MPLKIP M-phase-specific PLK1-interacting protein, Homo sapiens [Q8TAP9]

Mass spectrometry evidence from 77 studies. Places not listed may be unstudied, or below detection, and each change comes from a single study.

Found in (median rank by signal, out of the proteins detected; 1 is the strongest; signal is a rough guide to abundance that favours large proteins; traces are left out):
Merkel cell carcinoma xenograft tumor (Homo sapiens with Mus musculus); no. 3700 of 11000 (1 study)
EBC-1 cells; no. 3000 of 7100 (1 study)
SK-N-BE(2) cells; no. 3600 of 7600 (1 study)
prostate cancer cells; no. 4200 of 9600 (1 study)
22Rv1 cells; no. 2800 of 4300 (2 studies, 2200 to 3500)
medulloblastoma; no. 4000 of 8200 (1 study)
medulloblastoma tumor; no. 4000 of 8300 (1 study)
leukemic stem/progenitor cells; no. 4000 of 7800 (1 study)
Jurkat cells; no. 4000 of 8000 (4 studies, 3000 to 6000)
SEM cells; no. 4100 of 8100 (1 study)
lymphoma cell lines; no. 4300 of 9100 (1 study)
memory T cells; no. 3400 of 5500 (1 study)
mobilized peripheral blood CD34+ cells; no. 4300 of 8300 (1 study)
HFFF-TERT fibroblasts (Homo sapiens with human cytomegalovirus); no. 3600 of 5800 (1 study)
AML cells; no. 3900 of 6600 (1 study)
HT-1080 cells; no. 3400 of 5000 (1 study)
PANC-1 cells; no. 4400 of 8200 (2 studies, 3500 to 5300)
melanoma cells; no. 4300 of 7400 (1 study)
Ramos cells; no. 4200 of 6800 (1 study)
osteosarcoma cells; no. 4400 of 7100 (1 study)
MD55A3 cells; no. 4600 of 7700 (1 study)
MV4-11 cells; no. 4600 of 7400 (1 study)
HEK293 cells; no. 4600 of 7100 (5 studies, 2500 to 4800)
giant cell tumor of bone cells; no. 4600 of 7000 (1 study)
cultured cancer cells; no. 5100 of 8300 (1 study)
peripheral blood mononuclear cells; no. 4600 of 6600 (1 study)
induced pluripotent stem cells; no. 5200 of 8000 (2 studies, 4700 to 5600)
OPM-2 cells; no. 5300 of 8100 (1 study)
SW480 cells; no. 5500 of 8800 (2 studies, 5200 to 5700)
KYSE-270 cells; no. 5300 of 8300 (1 study)
A375 cells; no. 5200 of 8000 (3 studies, 4700 to 5400)
MDA-MB-231 cells; no. 5100 of 7500 (2 studies, 3800 to 6500)
HEK293T cells; no. 5500 of 8500 (4 studies, 3100 to 6700)
MDA-MB-468 cells; no. 6400 of 11000 (1 study)
HaCaT cells; no. 6000 of 9000 (2 studies, 5700 to 6300)
iPSC-derived cardiomyocytes; no. 6900 of 11000 (1 study)
SK-MEL-28 cells; no. 7300 of 11000 (1 study)

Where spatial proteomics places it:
nucleus; NCI-H1568 cells, NCI-H1975 cells, NCI-H2009 cells, NCI-H727 cells
nucleosol; HCC827 cells, NCI-H322 cells

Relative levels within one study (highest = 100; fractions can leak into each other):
CAL-51 cells 100, T47D cells 79, SUM149PT cells 76, HCC1143 cells 74, down to HCC38 cells 46

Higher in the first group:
human A549-ACE2 cells; DZNep vs vehicle, mock-infected: quantified only in mock DZNep (n=4)
human A549-ACE2 cells; DZNep vs vehicle, SARS-CoV-2 infected: 1.6× (n=4)
laser-microdissected epithelial cells from human fallopian tube lesions and high-grade serous carcinoma; invasive carcinoma vs FOXJ1-negative epithelium: 1.8× (n=6)
H9 human embryonic stem cells differentiating into induced neurons by NGN2 induction; day 1 vs day 0 of neuronal differentiation: 1.5× (n=2)
H9 human embryonic stem cells differentiating into induced neurons by NGN2 induction; day 2 vs day 0 of neuronal differentiation: 1.9× (n=2)
H9 human embryonic stem cells differentiating into induced neurons by NGN2 induction; day 4 vs day 0 of neuronal differentiation: 2.2× (n=2)
H9 human embryonic stem cells differentiating into induced neurons by NGN2 induction; day 6 vs day 0 of neuronal differentiation: 2.6× (n=2); this study has 3 more such comparisons
formalin-fixed paraffin-embedded liver tissue from patients with hepatocellular carcinoma; lymphocyte-rich hepatocellular carcinoma vs adjacent normal tissue: 20× (n=13)
human PC3 cells; compound T (48 h) vs DMSO: 2.4× (n=3)
human SH-SY5Y neuroblastoma cells; differentiated vs undifferentiated, wild type: 1.5× (n=3)

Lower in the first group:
human 22Rv1 prostate cancer cells; PeS-9 (4 µM, 4 h) vs DMSO vehicle: 1.6× (n=3)
human ASC/TERT1 adipose-derived mesenchymal stem cells carrying an empty vector; osteogenic induction for 14 days vs growth medium (day 0), mock control cells: 3.9× (n=3)
primary B cells isolated from human peripheral blood and cultured; EBV infection (4 days) vs uninfected: 1.9× (n=3)
primary B cells isolated from human peripheral blood and cultured; EBV infection (7 days) vs uninfected: 3× (n=3)
primary B cells isolated from human peripheral blood and cultured; EBV infection (14 days) vs uninfected: 3× (n=3)
primary B cells isolated from human peripheral blood and cultured; EBV infection (28 days) vs uninfected: 3.9× (n=3)
cultured human cells; covalent PIN1 inhibitor CL41 vs DMSO: 1.5× (n=2)
embryoid bodies differentiated from human HS980 embryonic stem cells vs human HS980 embryonic stem cells; embryoid body differentiation vs undifferentiated stem cells: 3.1× (n=3)
human HEK293T cells; MG132 vs DMSO in complete medium: 1.9× (n=4)
human HEK293T cells; MG132 vs DMSO in cysteine-free medium: 2× (n=4)
CD34-positive hematopoietic stem cells from mobilized peripheral blood of healthy donors, expanded in vitro; 14 days on 3D PDMS scaffolds vs day 0: 2.2× (n=4)
human HMC3 microglial cells; narciclasine (24 h) vs DMSO: quantified only in DMSO control (n=3)
human Huh7 hepatoma cells; MERS-CoV infection (24 h) vs mock: 1.5× (n=3)
proliferative early-passage human IMR90 lung fibroblasts; serum starvation (0.01% FBS, 1 day) vs complete medium: quantified only in untreated (n=3)
human IMR90 lung fibroblasts; replicative senescence vs proliferative cells: 1.6× (n=4)
human IMR90 lung fibroblasts; replicative senescence vs proliferative: 1.5× (n=4)
human iPSC-derived cells carrying doxycycline-inducible NGN2, cultured feeder-free; day 7 of neuronal induction vs undifferentiated iPSCs: 3.7× (n=3)
human iPSC-derived cells carrying doxycycline-inducible NGN2, cultured feeder-free; day 14 of neuronal induction vs undifferentiated iPSCs: 6.2× (n=3)
human KM-12 colorectal cancer cells; 100 nM CG-428 (2 h) vs DMSO: 1.6× (n=3)
human LNCaP cells; compound T (48 h) vs DMSO: quantified only in LNCaP DMSO (n=3)
human MM.1S multiple myeloma cells; E14 (1 µM, 18 h) vs DMSO: 1.6× (n=4)
human NCI-H1944 lung adenocarcinoma cells; IFN-γ (48 h) vs no IFN-γ, both with negative control siRNA: 1.3× (n=3)
human PANC-1 pancreatic cancer cells; PRLX-93936 (500 nM, 10 h) vs DMSO: 1.6× (n=3)
human PC3 prostate cancer cells vs human RWPE-1 benign prostate epithelial cells; PC3 prostate cancer cells vs benign RWPE-1 cells, both in MEM: 3.1× (n=3)

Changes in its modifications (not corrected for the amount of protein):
S133 phosphorylation (Q8TAP9): human 5637 bladder cancer cells; hypoxia and glucose deprivation vs normoxia and glucose-replete: 1.6× higher (n=3)
S133 phosphorylation (Q8TAP9): human BT-474 cells; 10% serum (10 min) vs untreated: 2.3× higher (n=4)
S133 phosphorylation (Q8TAP9): human cardiac myocytes (HCM) in culture; 10% serum (10 min) vs untreated: 9.1× higher (n=4)
S133 phosphorylation (Q8TAP9): human DLD-1 cells; 10% serum (10 min) vs untreated: 2.3× higher (n=4)
S133 phosphorylation (Q8TAP9): human NCI-H358 lung cancer cells; MRTX1257 (24 h) vs DMSO: 1.4× lower (n=4)
S133 phosphorylation (Q8TAP9): human HaCaT cells; 10% serum (10 min) vs untreated: 1.9× higher (n=4)
S133 phosphorylation (Q8TAP9): human HCT116 cells; Salmonella infection (30 min) vs uninfected: 3× higher (n=3)
S133 phosphorylation (Q8TAP9): human HCT116 cells; Salmonella infection (2 h) vs uninfected: 2.4× higher (n=3)
S133 phosphorylation (Q8TAP9): human MIA PaCa-2 pancreatic cancer cells; MRTX1257 (24 h) vs DMSO: 1.5× lower (n=4)
S133 phosphorylation (Q8TAP9): human OVCAR5 ovarian cancer cells; cisplatin for 24 h vs untreated, V5-CT45 cells: 1.7× lower (n=4)
S133 phosphorylation (Q8TAP9): human skin-derived mast cells cultured from skin; SCF (8 min) vs untreated: 18× higher (n=3)
S133 phosphorylation (Q8TAP9): human skin-derived mast cells cultured from skin; SCF (30 min) vs untreated: 20× higher (n=3)
S133 phosphorylation (Q8TAP9): human skin-derived mast cells cultured from foreskin tissue; SCF (8 min) vs untreated: 18× higher (n=3)
S133 phosphorylation (Q8TAP9): human skin-derived mast cells cultured from foreskin tissue; SCF (30 min) vs untreated: 20× higher (n=3)
S133 phosphorylation (Q8TAP9): human SU-DHL-4 cells; additional 10% serum (10 min) vs untreated: 2.4× higher (n=4)
S40 phosphorylation (Q8TAP9): human cardiac myocytes (HCM) in culture; 10% serum (10 min) vs untreated: 11× lower (n=4)
S40 phosphorylation (Q8TAP9): human NCI-H358 lung cancer cells; MRTX1257 (72 h) vs DMSO: 1.4× lower (n=4)
S40 phosphorylation (Q8TAP9): human PANC-1 pancreatic carcinoma cells; vvDD-IL2 vaccinia virus infection vs mock: 1.8× lower (n=4)
S40 phosphorylation (Q8TAP9): human RPE1 epithelial cells; DYRK1B-SFB overexpression (doxycycline, 36 h) vs DYRK1B control line: 6.4× higher (n=2)
S40 phosphorylation (Q8TAP9): human RPE-1 retinal pigment epithelial cells; DYRK1A(WT)-SFB overexpression vs parental: 5× higher (n=4)
S40 phosphorylation (Q8TAP9): human RPE-1 retinal pigment epithelial cells; kinase-dead DYRK1A(K188R)-SFB vs wild-type DYRK1A-SFB overexpression: 5.4× lower (n=4)
S66 phosphorylation (Q8TAP9): human NCI-H358 lung cancer cells; MRTX1257 (24 h) vs DMSO: 1.6× lower (n=4)
S66 phosphorylation (Q8TAP9): human MIA PaCa-2 pancreatic cancer cells; MRTX1257 (24 h) vs DMSO: 1.6× lower (n=4)
S80 phosphorylation (Q8TAP9): human BT-474 cells; 10% serum (10 min) vs untreated: 2.6× lower (n=4)
S93 phosphorylation (Q8TAP9): human cardiac myocytes (HCM) in culture; 10% serum (10 min) vs untreated: 3.2× higher (n=4)
S93 phosphorylation (Q8TAP9): human ML-1 cells; 10% serum (10 min) vs untreated: 2.5× higher (n=4)
T10 phosphorylation (Q8TAP9): human BT-474 cells; 10% serum (10 min) vs untreated: 1.6× lower (n=4)
T10 phosphorylation (Q8TAP9): human RPE1 epithelial cells; DYRK1B-SFB overexpression (doxycycline, 36 h) vs DYRK1B control line: 1.7× higher (n=2)
T120 phosphorylation (Q8TAP9): human OVCAR5 ovarian cancer cells; cisplatin for 24 h vs untreated, V5-CT45 cells: 2.2× higher (n=4)
T51 phosphorylation (Q8TAP9): human SW-480 colorectal adenocarcinoma cells; LB-100 (4 µM, 12 h) vs untreated: 1.6× higher (n=4)
T51 phosphorylation (Q8TAP9): human U251 glioblastoma cells; 10 µM ALGERNON (72 h) vs untreated: 1.6× higher (n=4)
Y45 phosphorylation (Q8TAP9): human U251 glioblastoma cells; 10 µM ALGERNON (72 h) vs untreated: 1.6× higher (n=4)